**NRCAM – Neuronal cell adhesion molecule in Macaca fascicularis**

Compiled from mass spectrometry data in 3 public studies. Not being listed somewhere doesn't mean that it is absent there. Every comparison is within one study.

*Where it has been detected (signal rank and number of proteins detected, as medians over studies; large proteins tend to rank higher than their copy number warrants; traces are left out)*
  cerebrospinal fluid  rank 60 of 640 (1 study)
  cerebral cortex  rank 300 of 5300 (1 study)
  spinal cord  rank 720 of 5200 (1 study)

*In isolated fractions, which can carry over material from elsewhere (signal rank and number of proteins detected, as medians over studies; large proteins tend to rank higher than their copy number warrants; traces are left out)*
  cerebral cortex, synaptosomes  rank 160 of 7900 (1 study)